tRNA N(3)-methylcytidine methyltransferase trm140 (trm140) in Schizosaccharomyces pombe

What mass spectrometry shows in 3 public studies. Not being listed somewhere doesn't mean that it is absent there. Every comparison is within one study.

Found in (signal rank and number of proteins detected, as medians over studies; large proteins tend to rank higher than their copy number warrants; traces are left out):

cultured cells	no. 1300 of 2300 (1 study)

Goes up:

fission yeast p41-nmt1:slp1 cells grown in EMM | thiamine (6 h, slp1 repression) vs 0 h | 1.6× (n=4)

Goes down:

Schizosaccharomyces pombe whole-cell lysates | phosphate-free medium for 24 h vs before starvation | 1.5×